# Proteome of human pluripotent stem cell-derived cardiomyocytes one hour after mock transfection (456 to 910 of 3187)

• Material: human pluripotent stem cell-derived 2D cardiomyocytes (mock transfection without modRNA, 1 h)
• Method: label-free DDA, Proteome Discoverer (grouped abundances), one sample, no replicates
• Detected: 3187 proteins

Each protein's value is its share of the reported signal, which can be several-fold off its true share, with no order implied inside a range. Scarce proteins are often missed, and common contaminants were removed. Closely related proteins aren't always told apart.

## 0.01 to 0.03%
AARS1 [P49588]; AASS [Q9UDR5]; ABAT [P80404]; ACAD9 [Q9H845]; ACADS [P16219]; ACLY [P53396]; ACO1 [P21399]; ACOT9 [Q9Y305]; ACSF2 [Q96CM8]; ACSL1 [P33121]; ACTR1A [P61163]; ACTR2 [P61160]; ACTR3 [P61158]; ADD1 [P35611]; AIMP1 [Q12904]; AK1 [P00568]; AK2 [P54819]; AKAP12 [Q02952].
AKR1A1 [P14550]; ALDH1B1 [P30837]; ALDH6A1 [Q02252]; ALDH7A1 [P49419]; ALDOC [P09972]; ANK2 [Q01484]; ANKRD1 [Q15327]; ANXA11 [P50995]; AP2A1 [O95782]; AP2B1 [P63010]; AP2M1 [Q96CW1]; APOBEC2 [Q9Y235]; ARCN1 [P48444]; ARF4 [P18085]; ARHGDIA [P52565]; ARPC1A [Q92747]; ARPC3 [O15145]; ASAH1 [Q13510].
ATAD3A [Q9NVI7]; ATP5F1EP2 [Q5VTU8]; ATP5ME [P56385]; ATP5MF [P56134]; ATP5MJ [P56378]; ATP5PF [P18859]; BASP1 [P80723]; BCAP31 [P51572]; BCAT2 [O15382]; BCKDHA [P12694]; BZW2 [Q9Y6E2]; C1QBP [Q07021]; CAP1 [Q01518]; CAPN1 [P07384]; CAPZA2 [P47755]; CASQ2 [O14958]; CAST [P20810]; CBX3 [Q13185].
CCDC141 [Q6ZP82]; CDC42 [P60953]; CDV3 [Q9UKY7]; CFL2 [Q9Y281]; CHD4 [Q14839]; CHORDC1 [Q9UHD1]; CIAPIN1 [Q6FI81]; CIRBP [Q14011]; CKAP5 [Q14008]; CKMT2 [P17540]; CLTB [P09497]; CNBP [P62633]; CNDP2 [Q96KP4]; CNN3 [Q15417]; COA3 [Q9Y2R0]; COL18A1 [P39060]; COPB1 [P53618]; COPB2 [P35606].
COPG1 [Q9Y678]; COPS3 [Q9UNS2]; COPS4 [Q9BT78]; COX6A1 [P12074]; CPT2 [P23786]; CPVL [Q9H3G5]; CRYZ [Q08257]; CSE1L [P55060]; CSRP1 [P21291]; CSRP2 [Q16527]; CTNNA3 [Q9UI47]; DARS1 [P14868]; DBI [P07108]; DCTN1 [Q14203]; DDOST [P39656]; DDX3X [O00571]; DDX5 [P17844]; DHX15 [O43143].
DIABLO [Q9NR28]; DNAJA2 [O60884]; DNM1L [O00429]; DPP3 [Q9NY33]; DPYSL2 [Q16555]; DYNC1I2 [Q13409]; DYNC1LI1 [Q9Y6G9]; DYNLL2 [Q96FJ2]; DYSF [O75923]; ECI2 [O75521]; EEA1 [Q15075]; EEF1B2 [P24534]; EHD4 [Q9H223]; EIF2S1 [P05198]; EIF2S3 [P41091]; EIF3B [P55884]; EIF3C [Q99613]; EIF3E [P60228].
EIF3I [Q13347]; EIF3L [Q9Y262]; EIF4A2 [Q14240]; EIF4A3 [P38919]; EIF4B [P23588]; EIF4G1 [Q04637]; EIF5B [O60841]; ELAVL1 [Q15717]; ELOB [Q15370]; ELOC [Q15369]; EMILIN2 [Q9BXX0]; ERP29 [P30040]; ESD [P10768]; ETFDH [Q16134]; EWSR1 [Q01844]; FARSB [Q9NSD9]; FBLIM1 [Q8WUP2]; FBN2 [P35556].
FHL1 [Q13642]; FILIP1 [Q7Z7B0]; FKBP10 [Q96AY3]; FLNB [O75369]; FLOT1 [O75955]; FUBP1 [Q96AE4]; FXR1 [P51114]; G3BP2 [Q9UN86]; GARS1 [P41250]; GART [P22102]; GCN1 [Q92616]; GDI1 [P31150]; GFPT1 [Q06210]; GLOD4 [Q9HC38]; GLRX3 [O76003]; GLS [O94925]; GM2A [P17900]; GNAI2 [P04899].
GNB1 [P62873]; GPC1 [P35052]; GPD1L [Q8N335]; GRHPR [Q9UBQ7]; GSPT1 [P15170]; GSR [P00390]; GSTK1 [Q9Y2Q3]; GSTM3 [P21266]; GTF2I [P78347]; GYG1 [P46976]; GYS1 [P13807]; H1-0 [P07305]; H3-7 [Q5TEC6]; HADH [Q16836]; HMGA1 [P17096]; HMGCS1 [Q01581]; HNRNPH2 [P55795]; HNRNPH3 [P31942].
HNRNPUL1 [Q9BUJ2]; HNRNPUL2 [Q1KMD3]; HP1BP3 [Q5SSJ5]; HSD17B12 [Q53GQ0]; HSDL2 [Q6YN16]; HSPB3 [Q12988]; HSPH1 [Q92598]; HTRA1 [Q92743]; HUWE1 [Q7Z6Z7]; IDH3G [P51553]; IGF2BP2 [Q9Y6M1]; IGF2R [P11717]; ILF2 [Q12905]; ILK [Q13418]; IMPA1 [P29218]; IPO5 [O00410]; IPO7 [O95373]; ISOC1 [Q96CN7].
ISYNA1 [Q9NPH2]; ITGAV [P06756]; KARS1 [Q15046]; KHDRBS1 [Q07666]; KLC1 [Q07866]; KRT7 [P08729]; LAMB1 [P07942]; LAMC1 [P11047]; LAP3 [P28838]; LARS1 [Q9P2J5]; LETM1 [O95202]; LMAN2 [Q12907]; LMOD2 [Q6P5Q4]; LONP1 [P36776]; LPP [Q93052]; LRRC47 [Q8N1G4]; LRRC59 [Q96AG4]; LTA4H [P09960].
LUC7L2 [Q9Y383]; MACROH2A2 [Q9P0M6]; MAGED2 [Q9UNF1]; MAP1B [P46821]; MAP2K1 [Q02750]; MAPK1 [P28482]; MAPRE1 [Q15691]; MARS1 [P56192]; MCAM [P43121]; MCCC2 [Q9HCC0]; MCM3 [P25205]; METAP1 [P53582]; METAP2 [P50579]; MFGE8 [Q08431]; MLIP [Q5VWP3]; MRPS22 [P82650]; MYH11 [P35749]; MYH3 [P11055].
MYL6 [P60660]; MYL9 [P24844]; MYLK3 [Q32MK0]; MYO18B [Q8IUG5]; MYO1C [O00159]; NAA15 [Q9BXJ9]; NAP1L4 [Q99733]; NARS1 [O43776]; NAV1 [Q8NEY1]; NDRG2 [Q9UN36]; NDUFA10 [O95299]; NDUFA12 [Q9UI09]; NDUFA13 [Q9P0J0]; NDUFA6 [P56556]; NDUFA9 [Q16795]; NDUFB10 [O96000]; NDUFB9 [Q9Y6M9]; NDUFC2 [O95298].
NDUFS3 [O75489]; NDUFS6 [O75380]; NIPSNAP1 [Q9BPW8]; NIPSNAP2 [O75323]; NME1 [P15531]; NPPA [P01160]; NPTN [Q9Y639]; NSF [P46459]; NSFL1C [Q9UNZ2]; NUDC [Q9Y266]; NUMA1 [Q14980]; NUTF2 [P61970]; OBSL1 [O75147]; OCIAD1 [Q9NX40]; OLA1 [Q9NTK5]; OTUB1 [Q96FW1]; PABPC1 [P11940]; PAFAH1B2 [P68402].
PAFAH1B3 [Q15102]; PAICS [P22234]; PALLD [Q8WX93]; PARP1 [P09874]; PBXIP1 [Q96AQ6]; PCBP2 [Q15366]; PCCA [P05165]; PCDH7 [O60245]; PCMT1 [P22061]; PCNP [Q8WW12]; PCYOX1 [Q9UHG3]; PDHX [O00330]; PDIA6 [Q15084]; PDK1 [Q15118]; PDLIM3 [Q53GG5]; PFAS [O15067]; PGAM2 [P15259]; PGP [A6NDG6].
PGRMC2 [O15173]; PHGDH [O43175]; PHPT1 [Q9NRX4]; PITRM1 [Q5JRX3]; PLEKHA5 [Q9HAU0]; PLN [P26678]; PLS3 [P13797]; PMPCB [O75439]; POPDC1 [Q8NE79]; PPA1 [Q15181]; PPIF [P30405]; PPP1R12A [O14974]; PPP2CB [P62714]; PRDX4 [Q13162]; PREP [P48147]; PRKACA [P17612]; PRKAR2A [P13861]; PRMT1 [Q99873].
PRPF8 [Q6P2Q9]; PSMA1 [P25786]; PSMA3 [P25788]; PSMA5 [P28066]; PSMA7 [O14818]; PSMB1 [P20618]; PSMC1 [P62191]; PSMC2 [P35998]; PSMC3 [P17980]; PSMC4 [P43686]; PSMC5 [P62195]; PSMC6 [P62333]; PSMD1 [Q99460]; PSMD11 [O00231]; PSMD12 [O00232]; PSMD13 [Q9UNM6]; PSMD3 [O43242]; PSMD4 [P55036].
PSMD6 [Q15008]; PSME2 [Q9UL46]; PTBP1 [P26599]; PTGES2 [Q9H7Z7]; PYCR1 [P32322]; QKI [Q96PU8]; RAB10 [P61026]; RAB1B [Q9H0U4]; RAB2A [P61019]; RAC1 [P63000]; RAD23B [P54727]; RAI14 [Q9P0K7]; RALY [Q9UKM9]; RAP1B [P61224]; RBM14 [Q96PK6]; RBMX [P38159]; RCN1 [Q15293]; RDX [P35241].
REEP5 [Q00765]; RO60 [P10155]; RPL10 [P27635]; RPL11 [P62913]; RPL12 [P30050]; RPL13A [P40429]; RPL14 [P50914]; RPL18 [Q07020]; RPL18A [Q02543]; RPL19 [P84098]; RPL21 [P46778]; RPL23A [P62750]; RPL27A [P46776]; RPL28 [P46779]; RPL29 [P47914]; RPL30 [P62888]; RPL31 [P62899]; RPL32 [P62910].
RPL34 [P49207]; RPL35A [P18077]; RPL36 [Q9Y3U8]; RPL9 [P32969]; RPN2 [P04844]; RPS10 [P46783]; RPS13 [P62277]; RPS14 [P62263]; RPS15 [P62841]; RPS15A [P62244]; RPS16 [P62249]; RPS17 [P08708]; RPS21 [P63220]; RPS25 [P62851]; RPS27 [P42677]; RPS28 [P62857]; RPS6 [P62753]; RRBP1 [Q9P2E9].
RTCB [Q9Y3I0]; RTRAF [Q9Y224]; RUVBL1 [Q9Y265]; RUVBL2 [Q9Y230]; RYR2 [Q92736]; S100A13 [Q99584]; S100A4 [P26447]; S100A6 [P06703]; SAMM50 [Q9Y512]; SARNP [P82979]; SARS1 [P49591]; SEC23A [Q15436]; SEPTIN10 [Q9P0V9]; SEPTIN11 [Q9NVA2]; SEPTIN2 [Q15019]; SEPTIN9 [Q9UHD8]; SF3A1 [Q15459]; SF3B1 [O75533].
SF3B2 [Q13435]; SF3B3 [Q15393]; SH3BGR [P55822]; SH3BGRL [O75368]; SH3GL1 [Q99961]; SHMT2 [P34897]; SKP1 [P63208]; SLC16A1 [P53985]; SLC25A24 [Q6NUK1]; SLC3A2 [P08195]; SLIRP [Q9GZT3]; SLK [Q9H2G2]; SLMAP [Q14BN4]; SMPX [Q9UHP9]; SMS [P52788]; SNRNP200 [O75643]; SNRNP70 [P08621]; SNRPD2 [P62316].
SOD1 [P00441]; SORBS1 [Q9BX66]; SRI [P30626]; SRP14 [P37108]; SRRT [Q9BXP5]; SRSF1 [Q07955]; SRSF7 [Q16629]; SSBP1 [Q04837]; ST13 [P50502]; STOML2 [Q9UJZ1]; STRAP [Q9Y3F4]; STRN [O43815]; SUB1 [P53999]; SUCLG2 [Q96I99]; SUGT1 [Q9Y2Z0]; SYNGR2 [O43760]; TALDO1 [P37837]; TBCA [O75347].
TECR [Q9NZ01]; TES [Q9UGI8]; TGFB1I1 [O43294]; THRAP3 [Q9Y2W1]; TIMM44 [O43615]; TIMM9 [Q9Y5J7]; TKT [P29401]; TLN2 [Q9Y4G6]; TMED10 [P49755]; TMED9 [Q9BVK6]; TNPO1 [Q92973]; TOMM70 [O94826]; TP53I3 [Q53FA7]; TPP2 [P29144]; TPT1 [P13693]; TRAP1 [Q12931]; TRIM55 [Q9BYV6]; TUBA4A [P68366].
TUBB2A [Q13885]; TXNDC5 [Q8NBS9]; TXNL1 [O43396]; TXNRD1 [Q16881]; U2AF2 [P26368]; UBE2D3 [P61077]; UBE2N [P61088]; UBE2V1 [Q13404]; UBR4 [Q5T4S7]; UGGT1 [Q9NYU2]; UQCRQ [O14949]; USO1 [O60763]; USP14 [P54578]; UTRN [P46939]; VAPA [Q9P0L0]; VARS1 [P26640]; VAT1 [Q99536]; VCAN [P13611].
VPS35 [Q96QK1]; XPNPEP1 [Q9NQW7]; XPO1 [O14980]; YARS1 [P54577]; ZYX [Q15942].